**Brassidic acid**

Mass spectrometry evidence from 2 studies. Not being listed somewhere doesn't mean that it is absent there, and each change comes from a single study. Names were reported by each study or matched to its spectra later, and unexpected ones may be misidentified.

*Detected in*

- cecal contents (Mus musculus); 1 study
- cecal contents (Mus musculus with Tritrichomonas musculis); 1 study
- cecum (Mus musculus); 1 study
- cecum (Mus musculus with Tritrichomonas musculis); 1 study
- blood serum (Mus musculus); 1 study
- blood serum (Mus musculus with Tritrichomonas musculis); 1 study

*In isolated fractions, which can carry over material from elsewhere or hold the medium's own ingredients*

- egg, lipid extract (Apis mellifera); 1 study